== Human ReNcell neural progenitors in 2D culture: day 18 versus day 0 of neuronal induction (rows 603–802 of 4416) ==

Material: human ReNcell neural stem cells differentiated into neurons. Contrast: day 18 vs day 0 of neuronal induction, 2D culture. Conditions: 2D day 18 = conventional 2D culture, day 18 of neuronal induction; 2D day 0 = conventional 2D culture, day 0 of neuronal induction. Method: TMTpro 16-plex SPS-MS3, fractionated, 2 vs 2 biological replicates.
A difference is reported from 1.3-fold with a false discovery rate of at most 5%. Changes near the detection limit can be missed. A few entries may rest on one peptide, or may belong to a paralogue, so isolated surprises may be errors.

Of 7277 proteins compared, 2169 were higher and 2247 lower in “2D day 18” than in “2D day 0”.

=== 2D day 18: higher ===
• PLXNB1 Plexin-B1  3.2x, 2/2 agree
• PLCD3 1-phosphatidylinositol 4,5-bisphosphate phosphodiesterase delta-3  3.2x, 2/2 agree
• SHFL Shiftless antiviral inhibitor of ribosomal frameshifting protein  3.2x, 2/2 agree
• FAM169A Soluble lamin-associated protein of 75 kDa  3.2x, 2/2 agree
• TDRD7 Tudor domain-containing protein 7  3.2x, 2/2 agree
• REEP5 Receptor expression-enhancing protein 5  3.2x, 2/2 agree
• CLYBL Citramalyl-CoA lyase, mitochondrial  3.2x, 2/2 agree
• GMPR GMP reductase 1  3.2x, 2/2 agree
• POMGNT2 Protein O-linked-mannose beta-1,4-N-acetylglucosaminyltransferase 2  3.2x, 2/2 agree
• TNR Tenascin-R  3.2x, 2/2 agree
• NCALD Neurocalcin-delta  3.2x, 2/2 agree
• EEIG1 Early estrogen-induced gene 1 protein  3.2x, 2/2 agree
• RTN3 Reticulon-3  3.2x, 2/2 agree
• IGDCC4 Immunoglobulin superfamily DCC subclass member 4  3.2x, 2/2 agree
• LRRC17 Leucine-rich repeat-containing protein 17  3.2x, 2/2 agree
• MGST3 Glutathione S-transferase 3, mitochondrial  3.2x, 2/2 agree
• HNMT Histamine N-methyltransferase  3.2x, 2/2 agree
• MAPRE3 Microtubule-associated protein RP/EB family member 3  3.2x, 2/2 agree
• PAG1 Phosphoprotein associated with glycosphingolipid-enriched microdomains 1  3.2x, 2/2 agree
• CRISPLD1 Cysteine-rich secretory protein LCCL domain-containing 1  3.1x, 2/2 agree
• DCAKD Dephospho-CoA kinase domain-containing protein  3.1x, 2/2 agree
• GDAP1 Ganglioside-induced differentiation-associated protein 1  3.1x, 2/2 agree
• GNAZ Guanine nucleotide-binding protein G(z) subunit alpha  3.1x, 2/2 agree
• SARDH Sarcosine dehydrogenase, mitochondrial  3.1x, 2/2 agree
• ATAT1 Alpha-tubulin N-acetyltransferase 1  3.1x, 2/2 agree
• NEO1 Neogenin  3.1x, 2/2 agree
• ECI2 Enoyl-CoA delta isomerase 2  3.1x, 2/2 agree
• CKMT1A Creatine kinase U-type, mitochondrial  3.1x, 2/2 agree
• EPB41L1 Band 4.1-like protein 1  3.1x, 2/2 agree
• SPAG1 Sperm-associated antigen 1  3.1x, 2/2 agree
• COQ10B Coenzyme Q-binding protein COQ10 homolog B, mitochondrial  3.1x, 2/2 agree
• VWA5A von Willebrand factor A domain-containing protein 5A  3.1x, 2/2 agree
• CARMIL1 F-actin-uncapping protein LRRC16A  3.1x, 2/2 agree
• DNAJB2 DnaJ homolog subfamily B member 2  3.1x, 2/2 agree
• HSPG2 Basement membrane-specific heparan sulfate proteoglycan core protein  3.1x, 2/2 agree
• ALCAM CD166 antigen  3.1x, 2/2 agree
• CCN1 CCN family member 1  3.1x, 2/2 agree
• NCOA6 Nuclear receptor coactivator 6  3.1x, 2/2 agree
• GUSB Beta-glucuronidase  3.1x, 2/2 agree
• EFNB3 Ephrin-B3  3.1x, 2/2 agree
• CYB5R1 NADH-cytochrome b5 reductase 1  3.1x, 2/2 agree
• GHDC GH3 domain-containing protein  3.1x, 2/2 agree
• GYG2 Glycogenin-2  3.1x, 2/2 agree
• LAMA2 Laminin subunit alpha-2  3.1x, 2/2 agree
• TTYH2 Protein tweety homolog 2  3x, 2/2 agree
• CFI Complement factor I  3x, 2/2 agree
• EVI5L EVI5-like protein  3x, 2/2 agree
• HSD17B12 Very-long-chain 3-oxoacyl-CoA reductase  3x, 2/2 agree
• CLIP3 CAP-Gly domain-containing linker protein 3  3x, 2/2 agree
• BMERB1 bMERB domain-containing protein 1  3x, 2/2 agree
• BBS9 Protein PTHB1  3x, 2/2 agree
• ICAM1 Intercellular adhesion molecule 1  3x, 2/2 agree
• EPN2 Epsin-2  3x, 2/2 agree
• NRBP2 Nuclear receptor-binding protein 2  3x, 2/2 agree
• CCN2 CCN family member 2  3x, 2/2 agree
• SCARB2 Lysosome membrane protein 2  3x, 2/2 agree
• GLB1 Beta-galactosidase  3x, 2/2 agree
• GSN Gelsolin  3x, 2/2 agree
• ZDHHC4 Palmitoyltransferase ZDHHC4  3x, 2/2 agree
• PECR Peroxisomal trans-2-enoyl-CoA reductase  3x, 2/2 agree
• GNS N-acetylglucosamine-6-sulfatase  3x, 2/2 agree
• ACAD8 Isobutyryl-CoA dehydrogenase, mitochondrial  3x, 2/2 agree
• ITGB5 Integrin beta-5  3x, 2/2 agree
• GAB2 GRB2-associated-binding protein 2  3x, 2/2 agree
• DDAH2 Putative hydrolase DDAH2  3x, 2/2 agree
• DBI Acyl-CoA-binding protein  3x, 2/2 agree
• PNPO Pyridoxine-5'-phosphate oxidase  3x, 2/2 agree
• MTUS1 Microtubule-associated tumor suppressor 1  3x, 2/2 agree
• NAGK N-acetyl-D-glucosamine kinase  3x, 2/2 agree
• TNS1 Tensin-1  3x, 2/2 agree
• AHCYL2 Adenosylhomocysteinase 3  3x, 2/2 agree
• MYO5C Unconventional myosin-Vc  3x, 2/2 agree
• DPYS Dihydropyrimidinase  3x, 2/2 agree
• TBC1D9 TBC1 domain family member 9  3x, 2/2 agree
• COL18A1 Collagen alpha-1(XVIII) chain  3x, 2/2 agree
• CTNND2 Catenin delta-2  2.9x, 2/2 agree
• HDHD2 Haloacid dehalogenase-like hydrolase domain-containing protein 2  2.9x, 2/2 agree
• NNT NAD(P) transhydrogenase, mitochondrial  2.9x, 2/2 agree
• DPY19L3 Protein C-mannosyl-transferase DPY19L3  2.9x, 2/2 agree
• ANK2 Ankyrin-2  2.9x, 2/2 agree
• GCA Grancalcin  2.9x, 2/2 agree
• HSD17B8 (3R)-3-hydroxyacyl-CoA dehydrogenase  2.9x, 2/2 agree
• ARSD Arylsulfatase D  2.9x, 2/2 agree
• PPP2R5B Serine/threonine-protein phosphatase 2A 56 kDa regulatory subunit beta isoform  2.9x, 2/2 agree
• PLPP1 Phospholipid phosphatase 1  2.9x, 2/2 agree
• EXOC6B Exocyst complex component 6B  2.9x, 2/2 agree
• MAN2C1 Alpha-mannosidase 2C1  2.9x, 2/2 agree
• GNG2 Guanine nucleotide-binding protein G(I)/G(S)/G(O) subunit gamma-2  2.9x, 2/2 agree
• MOSPD2 Motile sperm domain-containing protein 2  2.9x, 2/2 agree
• IQGAP2 Ras GTPase-activating-like protein IQGAP2  2.9x, 2/2 agree
• HYI Putative hydroxypyruvate isomerase  2.9x, 2/2 agree
• KIF5A Kinesin heavy chain isoform 5A  2.9x, 2/2 agree
• HACD3 Very-long-chain (3R)-3-hydroxyacyl-CoA dehydratase 3  2.9x, 2/2 agree
• TENM4 Teneurin-4  2.9x, 2/2 agree
• NXN Nucleoredoxin  2.9x, 2/2 agree
• SLC25A25 Mitochondrial adenyl nucleotide antiporter SLC25A25  2.9x, 2/2 agree
• GUCY1B1 Guanylate cyclase soluble subunit beta-1  2.9x, 2/2 agree
• CPEB4 Cytoplasmic polyadenylation element-binding protein 4  2.9x, 2/2 agree
• ANXA6 Annexin A6  2.9x, 2/2 agree
• CRAT Carnitine O-acetyltransferase  2.9x, 2/2 agree

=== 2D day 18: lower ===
• POLE DNA polymerase epsilon catalytic subunit A  2.5x, 2/2 agree
• HMGB2 High mobility group protein B2  2.5x, 2/2 agree
• LYAR Cell growth-regulating nucleolar protein  2.5x, 2/2 agree
• POLR2H DNA-directed RNA polymerases I, II, and III subunit RPABC3  2.5x, 2/2 agree
• KIF20A Kinesin-like protein KIF20A  2.5x, 2/2 agree
• TXLNG Gamma-taxilin  2.5x, 2/2 agree
• QSER1 Glutamine and serine-rich protein 1  2.5x, 2/2 agree
• SCAF11 Protein SCAF11  2.5x, 2/2 agree
• SPAG7 Sperm-associated antigen 7  2.5x, 2/2 agree
• DDX47 Probable ATP-dependent RNA helicase DDX47  2.5x, 2/2 agree
• GTF2E1 General transcription factor IIE subunit 1  2.5x, 2/2 agree
• UTP11 Probable U3 small nucleolar RNA-associated protein 11  2.5x, 2/2 agree
• SMYD2 N-lysine methyltransferase SMYD2  2.5x, 2/2 agree
• LRIF1 Ligand-dependent nuclear receptor-interacting factor 1  2.5x, 2/2 agree
• RIOK2 Serine/threonine-protein kinase RIO2  2.5x, 2/2 agree
• TXNIP Thioredoxin-interacting protein  2.5x, 2/2 agree
• RRP7A Ribosomal RNA-processing protein 7 homolog A  2.5x, 2/2 agree
• SOAT1 Sterol O-acyltransferase 1  2.5x, 2/2 agree
• SMARCC1 SWI/SNF complex subunit SMARCC1  2.5x, 2/2 agree
• FDFT1 Squalene synthase  2.5x, 2/2 agree
• POLE3 DNA polymerase epsilon subunit 3  2.5x, 2/2 agree
• GEMIN4 Gem-associated protein 4  2.5x, 2/2 agree
• LTV1 Protein LTV1 homolog  2.5x, 2/2 agree
• BEND3 BEN domain-containing protein 3  2.5x, 2/2 agree
• NAF1 H/ACA ribonucleoprotein complex non-core subunit NAF1  2.5x, 2/2 agree
• THAP11 THAP domain-containing protein 11  2.5x, 2/2 agree
• RPP21 Ribonuclease P protein subunit p21  2.5x, 2/2 agree
• DHFR Dihydrofolate reductase  2.5x, 2/2 agree
• NSD2 Histone-lysine N-methyltransferase NSD2  2.5x, 2/2 agree
• ZNF738 Zinc finger protein 738  2.5x, 2/2 agree
• SHCBP1 SHC SH2 domain-binding protein 1  2.5x, 2/2 agree
• RNASEH2B Ribonuclease H2 subunit B  2.5x, 2/2 agree
• RNF113A E3 ubiquitin-protein ligase RNF113A  2.5x, 2/2 agree
• WDR62 WD repeat-containing protein 62  2.5x, 2/2 agree
• FCF1 rRNA-processing protein FCF1 homolog  2.5x, 2/2 agree
• NIP7 60S ribosome subunit biogenesis protein NIP7 homolog  2.5x, 2/2 agree
• NOL11 Nucleolar protein 11  2.5x, 2/2 agree
• SSNA1 Microtubule nucleation factor SSNA1  2.4x, 2/2 agree
• OGFOD1 Prolyl 3-hydroxylase OGFOD1  2.4x, 2/2 agree
• KIAA1143 Uncharacterized protein KIAA1143  2.4x, 2/2 agree
• CDK2 Cyclin-dependent kinase 2  2.4x, 2/2 agree
• RPS21 Small ribosomal subunit protein eS21  2.4x, 2/2 agree
• ACLY ATP-citrate synthase  2.4x, 2/2 agree
• CBFB Core-binding factor subunit beta  2.4x, 2/2 agree
• GALNT7 N-acetylgalactosaminyltransferase 7  2.4x, 2/2 agree
• CDK5RAP1 Mitochondrial tRNA methylthiotransferase CDK5RAP1  2.4x, 2/2 agree
• DIMT1 Dimethyladenosine transferase  2.4x, 2/2 agree
• UTP4 U3 small nucleolar RNA-associated protein 4 homolog  2.4x, 2/2 agree
• GSKIP GSK3B-interacting protein  2.4x, 2/2 agree
• SSRP1 FACT complex subunit SSRP1  2.4x, 2/2 agree
• EXOSC6 Exosome complex component MTR3  2.4x, 2/2 agree
• S100A6 Protein S100-A6  2.4x, 2/2 agree
• ALKBH1 Nucleic acid dioxygenase ALKBH1  2.4x, 2/2 agree
• CENPH Centromere protein H  2.4x, 2/2 agree
• SCRG1 Scrapie-responsive protein 1  2.4x, 2/2 agree
• PIAS4 E3 SUMO-protein ligase PIAS4  2.4x, 2/2 agree
• TSEN15 tRNA-splicing endonuclease subunit Sen15  2.4x, 2/2 agree
• FASTKD2 FAST kinase domain-containing protein 2, mitochondrial  2.4x, 2/2 agree
• NTAQ1 Protein N-terminal glutamine amidohydrolase  2.4x, 2/2 agree
• PUS1 Pseudouridylate synthase 1 homolog  2.4x, 2/2 agree
• ARHGEF2 Rho guanine nucleotide exchange factor 2  2.4x, 2/2 agree
• SIRT1 NAD-dependent protein deacetylase sirtuin-1  2.4x, 2/2 agree
• MTHFD1L Monofunctional C1-tetrahydrofolate synthase, mitochondrial  2.4x, 2/2 agree
• FGF2 Fibroblast growth factor 2  2.4x, 2/2 agree
• CWF19L1 CWF19-like protein 1  2.4x, 2/2 agree
• NOA1 Nitric oxide-associated protein 1  2.4x, 2/2 agree
• INO80E INO80 complex subunit E  2.4x, 2/2 agree
• MAX Protein max  2.4x, 2/2 agree
• MIER1 Mesoderm induction early response protein 1  2.4x, 2/2 agree
• ZNF639 Zinc finger protein 639  2.4x, 2/2 agree
• RSBN1L Lysine-specific demethylase RSBN1L  2.4x, 2/2 agree
• SRPK1 SRSF protein kinase 1  2.4x, 2/2 agree
• DCP1A mRNA-decapping enzyme 1A  2.4x, 2/2 agree
• C1D Nuclear nucleic acid-binding protein C1D  2.4x, 2/2 agree
• RREB1 Ras-responsive element-binding protein 1  2.4x, 2/2 agree
• CGGBP1 CGG triplet repeat-binding protein 1  2.4x, 2/2 agree
• TRMT10A tRNA methyltransferase 10 homolog A  2.4x, 2/2 agree
• MRTO4 mRNA turnover protein 4 homolog  2.4x, 2/2 agree
• ACOT7 Cytosolic acyl coenzyme A thioester hydrolase  2.4x, 2/2 agree
• TDG G/T mismatch-specific thymine DNA glycosylase  2.4x, 2/2 agree
• KEAP1 Kelch-like ECH-associated protein 1  2.4x, 2/2 agree
• MORF4L1 Mortality factor 4-like protein 1  2.4x, 2/2 agree
• CCDC12 Coiled-coil domain-containing protein 12  2.4x, 2/2 agree
• XRN1 5'-3' exoribonuclease 1  2.4x, 2/2 agree
• ZCCHC3 Zinc finger CCHC domain-containing protein 3  2.4x, 2/2 agree
• THOC7 THO complex subunit 7  2.4x, 2/2 agree
• MPHOSPH10 U3 small nucleolar ribonucleoprotein protein MPP10  2.4x, 2/2 agree
• EZH2 Histone-lysine N-methyltransferase EZH2  2.4x, 2/2 agree
• IFRD2 Interferon-related developmental regulator 2  2.4x, 2/2 agree
• NFRKB Nuclear factor related to kappa-B-binding protein  2.4x, 2/2 agree
• PPP4R1 Serine/threonine-protein phosphatase 4 regulatory subunit 1  2.4x, 2/2 agree
• TDP1 Tyrosyl-DNA phosphodiesterase 1  2.4x, 2/2 agree
• FAR1 Fatty acyl-CoA reductase 1  2.4x, 2/2 agree
• SLC7A1 High affinity cationic amino acid transporter 1  2.4x, 2/2 agree
• SUOX Sulfite oxidase, mitochondrial  2.4x, 2/2 agree
• PABPC4 Polyadenylate-binding protein 4  2.4x, 2/2 agree
• PHF10 PHD finger protein 10  2.3x, 2/2 agree
• DOT1L Histone-lysine N-methyltransferase, H3 lysine-79 specific  2.3x, 2/2 agree
• NPM1 Nucleophosmin  2.3x, 2/2 agree
• PUM3 Pumilio homolog 3  2.3x, 2/2 agree